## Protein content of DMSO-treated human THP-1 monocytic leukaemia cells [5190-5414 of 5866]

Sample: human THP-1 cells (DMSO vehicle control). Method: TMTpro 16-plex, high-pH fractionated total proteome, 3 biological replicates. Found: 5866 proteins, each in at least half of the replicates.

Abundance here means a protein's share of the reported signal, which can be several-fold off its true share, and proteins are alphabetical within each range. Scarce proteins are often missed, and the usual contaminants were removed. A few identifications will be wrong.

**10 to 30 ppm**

| symbol | accession | description |
| --- | --- | --- |
| ADAM15 | Q13444 | Disintegrin and metalloproteinase domain-containing protein 15 |
| ATF1 | P18846 | Cyclic AMP-dependent transcription factor ATF-1 |
| BTBD2 | Q9BX70 | BTB/POZ domain-containing protein 2 |
| C9orf40 | Q8IXQ3 | Uncharacterized protein C9orf40 |
| CCDC91 | Q7Z6B0 | Coiled-coil domain-containing protein 91 |
| CENPX | A8MT69 | Centromere protein X |
| CETN2 | P41208 | Centrin-2 |
| COMTD1 | Q86VU5 | Catechol O-methyltransferase domain-containing protein 1 |
| COX11 | Q9Y6N1 | Cytochrome c oxidase assembly protein COX11, mitochondrial |
| CSPP1 | Q1MSJ5 | Centrosome and spindle pole-associated protein 1 |
| DMXL1 | Q9Y485 | DmX-like protein 1 |
| GLTP | Q9NZD2 | Glycolipid transfer protein |
| GPN1 | Q9HCN4 | GPN-loop GTPase 1 |
| HAUS8 | Q9BT25 | HAUS augmin-like complex subunit 8 |
| HINT3 | Q9NQE9 | Adenosine 5'-monophosphoramidase HINT3 |
| KATNAL2 | Q8IYT4 | Katanin p60 ATPase-containing subunit A-like 2 |
| LIN54 | Q6MZP7 | Protein lin-54 homolog |
| LONP2 | Q86WA8 | Lon protease homolog 2, peroxisomal |
| MIEN1 | Q9BRT3 | Migration and invasion enhancer 1 |
| MMP14 | P50281 | Matrix metalloproteinase-14 |
| MPV17 | P39210 | Mitochondrial inner membrane protein Mpv17 |
| MYL6B | P14649 | Myosin light chain 6B |
| NAF1 | Q96HR8 | H/ACA ribonucleoprotein complex non-core subunit NAF1 |
| NEK4 | P51957 | Serine/threonine-protein kinase Nek4 |
| NHEJ1 | Q9H9Q4 | Non-homologous end-joining factor 1 |
| NSMCE2 | Q96MF7 | E3 SUMO-protein ligase NSE2 |
| OPA3 | Q9H6K4 | Optic atrophy 3 protein |
| PACC1 | Q9H813 | Proton-activated chloride channel |
| PCIF1 | Q9H4Z3 | mRNA (2'-O-methyladenosine-N(6)-)-methyltransferase |
| PDE6D | O43924 | Retinal rod rhodopsin-sensitive cGMP 3',5'-cyclic phosphodiesterase subunit delta |
| RAB23 | Q9ULC3 | Ras-related protein Rab-23 |
| SDF2 | Q99470 | Stromal cell-derived factor 2 |
| SEC11C | Q9BY50 | Signal peptidase complex catalytic subunit SEC11C |
| SIN3B | O75182 | Paired amphipathic helix protein Sin3b |
| SLC30A9 | Q6PML9 | Proton-coupled zinc antiporter SLC30A9, mitochondrial |
| SLC38A2 | Q96QD8 | Sodium-coupled neutral amino acid symporter 2 |
| SLC5A6 | Q9Y289 | Sodium-dependent multivitamin transporter |
| SP9 | P0CG40 | Transcription factor Sp9 |
| SPRYD3 | Q8NCJ5 | SPRY domain-containing protein 3 |
| SUPT7L | O94864 | STAGA complex 65 subunit gamma |
| THNSL1 | Q8IYQ7 | Threonine synthase-like 1 |
| THUMPD2 | Q9BTF0 | U6 snRNA (guanine-N(2))-methyltransferase THUMPD2 |
| TSEN34 | Q9BSV6 | tRNA-splicing endonuclease subunit Sen34 |
| TTC39C | Q8N584 | Tetratricopeptide repeat protein 39C |
| ZDHHC20 | Q5W0Z9 | Palmitoyltransferase ZDHHC20 |
| ZMAT2 | Q96NC0 | Zinc finger matrin-type protein 2 |
| ZNF280C | Q8ND82 | Zinc finger protein 280C |

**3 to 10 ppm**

| gene | protein id | description |
| --- | --- | --- |
| ACTR1B | P42025 | Beta-centractin |
| AGPAT3 | Q9NRZ7 | 1-acyl-sn-glycerol-3-phosphate acyltransferase gamma |
| AK4 | P27144 | Adenylate kinase 4, mitochondrial |
| ALKBH1 | Q13686 | Nucleic acid dioxygenase ALKBH1 |
| ANKRD50 | Q9ULJ7 | Ankyrin repeat domain-containing protein 50 |
| ANXA8 | P13928 | Annexin A8 |
| ARHGEF16 | Q5VV41 | Rho guanine nucleotide exchange factor 16 |
| ARL14EP | Q8N8R7 | ARL14 effector protein |
| ATG2B | Q96BY7 | Autophagy-related protein 2 homolog B |
| B3GNT2 | Q9NY97 | N-acetyllactosaminide beta-1,3-N-acetylglucosaminyltransferase 2 |
| BARX1 | Q9HBU1 | Homeobox protein BarH-like 1 |
| BCL10 | O95999 | B-cell lymphoma/leukemia 10 |
| BCL7A | Q4VC05 | B-cell CLL/lymphoma 7 protein family member A |
| BCR | P11274 | Breakpoint cluster region protein |
| BIN1 | O00499 | Myc box-dependent-interacting protein 1 |
| BLVRB | P30043 | Flavin reductase (NADPH) |
| BRPF1 | P55201 | Peregrin |
| CAMKK2 | Q96RR4 | Calcium/calmodulin-dependent protein kinase kinase 2 |
| CARNMT1 | Q8N4J0 | Carnosine N-methyltransferase |
| CBLB | Q13191 | E3 ubiquitin-protein ligase CBL-B |
| CCNE2 | O96020 | G1/S-specific cyclin-E2 |
| CCNL1 | Q9UK58 | Cyclin-L1 |
| CD82 | P27701 | CD82 antigen |
| CD99 | P14209 | CD99 antigen |
| CDC37L1 | Q7L3B6 | Hsp90 co-chaperone Cdc37-like 1 |
| CENPS | Q8N2Z9 | Centromere protein S |
| CHD7 | Q9P2D1 | Chromodomain-helicase-DNA-binding protein 7 |
| CRBN | Q96SW2 | Protein cereblon |
| CREG1 | O75629 | Protein CREG1 |
| DCTN5 | Q9BTE1 | Dynactin subunit 5 |
| DENND2D | Q9H6A0 | DENN domain-containing protein 2D |
| DHRS1 | Q96LJ7 | Dehydrogenase/reductase SDR family member 1 |
| DMXL2 | Q8TDJ6 | DmX-like protein 2 |
| DOK3 | Q7L591 | Docking protein 3 |
| DSG2 | Q14126 | Desmoglein-2 |
| E2F3 | O00716 | Transcription factor E2F3 |
| ECI2 | O75521 | Enoyl-CoA delta isomerase 2 |
| EHD3 | Q9NZN3 | EH domain-containing protein 3 |
| ELOVL5 | Q9NYP7 | Very long chain fatty acid elongase 5 |
| FADD | Q13158 | FAS-associated death domain protein |
| FAM20B | O75063 | Glycosaminoglycan xylosylkinase |
| FAT1 | Q14517 | Protocadherin Fat 1 |
| FBXO3 | Q9UK99 | F-box only protein 3 |
| FRMD8 | Q9BZ67 | FERM domain-containing protein 8 |
| FUCA2 | Q9BTY2 | Plasma alpha-L-fucosidase |
| GIGYF1 | O75420 | GRB10-interacting GYF protein 1 |
| GINS1 | Q14691 | DNA replication complex GINS protein PSF1 |
| GPAT3 | Q53EU6 | Glycerol-3-phosphate acyltransferase 3 |
| GPATCH2 | Q9NW75 | G patch domain-containing protein 2 |
| GPR108 | Q9NPR9 | Protein GPR108 |
| GTF2H2 | Q13888 | General transcription factor IIH subunit 2 |
| IL10RB | Q08334 | Interleukin-10 receptor subunit beta |
| IL1RAP | Q9NPH3 | Interleukin-1 receptor accessory protein |
| IL1RN | P18510 | Interleukin-1 receptor antagonist protein |
| KDELR2 | P33947 | ER lumen protein-retaining receptor 2 |
| KDM5A | P29375 | Lysine-specific demethylase 5A |
| KDSR | Q06136 | 3-ketodihydrosphingosine reductase |
| KLHL11 | Q9NVR0 | Kelch-like protein 11 |
| LAMC1 | P11047 | Laminin subunit gamma-1 |
| LARP1B | Q659C4 | La-related protein 1B |
| LCMT1 | Q9UIC8 | Leucine carboxyl methyltransferase 1 |
| LIG4 | P49917 | DNA ligase 4 |
| LLPH | Q9BRT6 | Protein LLP homolog |
| MAF1 | Q9H063 | Repressor of RNA polymerase III transcription MAF1 homolog |
| MAML1 | Q92585 | Mastermind-like protein 1 |
| MAN2C1 | Q9NTJ4 | Alpha-mannosidase 2C1 |
| MAPK3 | P27361 | Mitogen-activated protein kinase 3 |
| MBD2 | Q9UBB5 | Methyl-CpG-binding domain protein 2 |
| MBOAT7 | Q96N66 | Membrane-bound acylglycerophosphatidylinositol O-acyltransferase MBOAT7 |
| MCL1 | Q07820 | Induced myeloid leukemia cell differentiation protein Mcl-1 |
| MCRS1 | Q96EZ8 | Microspherule protein 1 |
| MEIOB | Q8N635 | Meiosis-specific with OB domain-containing protein |
| METTL15 | A6NJ78 | 12S rRNA N(4)-cytidine methyltransferase METTL15 |
| METTL5 | Q9NRN9 | rRNA N(6)-adenosine-methyltransferase METTL5 |
| MGRN1 | O60291 | E3 ubiquitin-protein ligase MGRN1 |
| MIOS | Q9NXC5 | GATOR2 complex protein MIOS |
| MMAB | Q96EY8 | Corrinoid adenosyltransferase MMAB |
| MRPL16 | Q9NX20 | Large ribosomal subunit protein uL16m |
| MRPS6 | P82932 | Small ribosomal subunit protein bS6m |
| MTMR1 | Q13613 | Phosphatidylinositol-3-phosphate phosphatase MTMR1 |
| MTMR2 | Q13614 | Phosphatidylinositol-3,5-bisphosphate 3-phosphatase MTMR2 |
| MTSS2 | Q765P7 | Protein MTSS 2 |
| MYBPH | Q13203 | Myosin-binding protein H |
| NAAA | Q02083 | N-acylethanolamine-hydrolyzing acid amidase |
| NAB2 | Q15742 | NGFI-A-binding protein 2 |
| NACC2 | Q96BF6 | Nucleus accumbens-associated protein 2 |
| NARS2 | Q96I59 | Asparaginyl-tRNA synthetase |
| NFX1 | Q12986 | Transcriptional repressor NF-X1 |
| NOL12 | Q9UGY1 | Nucleolar protein 12 |
| NPEPL1 | Q8NDH3 | Probable aminopeptidase NPEPL1 |
| NSMCE1 | Q8WV22 | Non-structural maintenance of chromosomes element 1 homolog |
| NSMCE4A | Q9NXX6 | Non-structural maintenance of chromosomes element 4 homolog A |
| NUS1 | Q96E22 | Dehydrodolichyl diphosphate synthase complex subunit NUS1 |
| OAS3 | Q9Y6K5 | 2'-5'-oligoadenylate synthase 3 |
| OBSL1 | O75147 | Obscurin-like protein 1 |
| OIP5 | O43482 | Protein Mis18-beta |
| OVCA2 | Q8WZ82 | Esterase OVCA2 |
| PACS1 | Q6VY07 | Phosphofurin acidic cluster sorting protein 1 |
| PAK4 | O96013 | Serine/threonine-protein kinase PAK 4 |
| PALB2 | Q86YC2 | Partner and localizer of BRCA2 |
| PAXIP1 | Q6ZW49 | PAX-interacting protein 1 |
| PCTP | Q9UKL6 | Phosphatidylcholine transfer protein |
| PDLIM4 | P50479 | PDZ and LIM domain protein 4 |
| PHACTR4 | Q8IZ21 | Phosphatase and actin regulator 4 |
| PHKG2 | P15735 | Phosphorylase b kinase gamma catalytic chain, liver/testis isoform |
| PKP4 | Q99569 | Plakophilin-4 |
| PLEKHM2 | Q8IWE5 | Pleckstrin homology domain-containing family M member 2 |
| POC5 | Q8NA72 | Centrosomal protein POC5 |
| PODXL2 | Q9NZ53 | Podocalyxin-like protein 2 |
| POLB | P06746 | DNA polymerase beta |
| POLQ | O75417 | DNA polymerase theta |
| POLR2M | P0CAP2 | DNA-directed RNA polymerase II subunit GRINL1A |
| POMGNT1 | Q8WZA1 | Protein O-linked-mannose beta-1,2-N-acetylglucosaminyltransferase 1 |
| POP5 | Q969H6 | Ribonuclease P/MRP protein subunit POP5 |
| POTEF | A5A3E0 | POTE ankyrin domain family member F |
| PPCDC | Q96CD2 | Phosphopantothenoylcysteine decarboxylase |
| PPFIBP2 | Q8ND30 | Liprin-beta-2 |
| PPP1R12C | Q9BZL4 | Protein phosphatase 1 regulatory subunit 12C |
| PRKCI | P41743 | Protein kinase C iota type |
| PRPF18 | Q99633 | Pre-mRNA-splicing factor 18 |
| PSMF1 | Q92530 | Proteasome inhibitor PI31 subunit |
| PSMG3 | Q9BT73 | Proteasome assembly chaperone 3 |
| PWWP2A | Q96N64 | PWWP domain-containing protein 2A |
| RAB39A | Q14964 | Ras-related protein Rab-39A |
| RAD51AP1 | Q96B01 | RAD51-associated protein 1 |
| RALB | P11234 | Ras-related protein Ral-B |
| RALGAPA2 | Q2PPJ7 | Ral GTPase-activating protein subunit alpha-2 |
| REST | Q13127 | RE1-silencing transcription factor |
| RGS19 | P49795 | Regulator of G-protein signaling 19 |
| RIPOR1 | Q6ZS17 | Rho family-interacting cell polarization regulator 1 |
| RNF8 | O76064 | E3 ubiquitin-protein ligase RNF8 |
| RPS27L | Q71UM5 | Ribosomal protein eS27-like |
| RTEL1 | Q9NZ71 | Regulator of telomere elongation helicase 1 |
| RUSF1 | Q96GQ5 | RUS family member 1 |
| SAP30 | O75446 | Histone deacetylase complex subunit SAP30 |
| SCYL3 | Q8IZE3 | Protein-associating with the carboxyl-terminal domain of ezrin |
| SELENOK | Q9Y6D0 | Selenoprotein K |
| SELENOO | Q9BVL4 | Protein adenylyltransferase SelO, mitochondrial |
| SEMA4A | Q9H3S1 | Semaphorin-4A |
| SFMBT2 | Q5VUG0 | Scm-like with four MBT domains protein 2 |
| SFXN4 | Q6P4A7 | Sideroflexin-4 |
| SGPL1 | O95470 | Sphingosine-1-phosphate lyase 1 |
| SIK3 | Q9Y2K2 | Serine/threonine-protein kinase SIK3 |
| SKI | P12755 | Ski oncogene |
| SLC25A40 | Q8TBP6 | Mitochondrial glutathione transporter SLC25A40 |
| SMIM15 | Q7Z3B0 | Small integral membrane protein 15 |
| SOAT1 | P35610 | Sterol O-acyltransferase 1 |
| SREK1IP1 | Q8N9Q2 | Protein SREK1IP1 |
| STX16 | O14662 | Syntaxin-16 |
| SUPT4H1 | P63272 | Transcription elongation factor SPT4 |
| SVBP | Q8N300 | Small vasohibin-binding protein |
| TCF25 | Q9BQ70 | Ribosome quality control complex subunit TCF25 |
| TEPSIN | Q96N21 | AP-4 complex accessory subunit Tepsin |
| TGFBRAP1 | Q8WUH2 | Transforming growth factor-beta receptor-associated protein 1 |
| TIMP2 | P16035 | Metalloproteinase inhibitor 2 |
| TIPIN | Q9BVW5 | TIMELESS-interacting protein |
| TJP2 | Q9UDY2 | Tight junction protein 2 |
| TOM1L2 | Q6ZVM7 | TOM1-like protein 2 |
| TP53BP2 | Q13625 | Apoptosis-stimulating of p53 protein 2 |
| TRAPPC2L | Q9UL33 | Trafficking protein particle complex subunit 2-like protein |
| TRPS1 | Q9UHF7 | Zinc finger transcription factor Trps1 |
| TUBGCP5 | Q96RT8 | Gamma-tubulin complex component 5 |
| TYW1 | Q9NV66 | S-adenosyl-L-methionine-dependent tRNA 4-demethylwyosine synthase TYW1 |
| TYW3 | Q6IPR3 | tRNA wybutosine-synthesizing protein 3 homolog |
| UBE2D2 | P62837 | Ubiquitin-conjugating enzyme E2 D2 |
| UBE2D3 | P61077 | Ubiquitin-conjugating enzyme E2 D3 |
| UBE2F | Q969M7 | NEDD8-conjugating enzyme UBE2F |
| USP40 | Q9NVE5 | Ubiquitin carboxyl-terminal hydrolase 40 |
| VPS8 | Q8N3P4 | Vacuolar protein sorting-associated protein 8 homolog |
| WDR13 | Q9H1Z4 | WD repeat-containing protein 13 |
| WDR59 | Q6PJI9 | GATOR2 complex protein WDR59 |
| WDR73 | Q6P4I2 | Integrator complex assembly factor WDR73 |
| XXYLT1 | Q8NBI6 | Xyloside xylosyltransferase 1 |
| ZFP36L2 | P47974 | mRNA decay activator protein ZFP36L2 |
| ZNF106 | Q9H2Y7 | Zinc finger protein 106 |
| ZNF568 | Q3ZCX4 | Zinc finger protein 568 |
| ZNF787 | Q6DD87 | Zinc finger protein 787 |
| ZNF800 | Q2TB10 | Zinc finger protein 800 |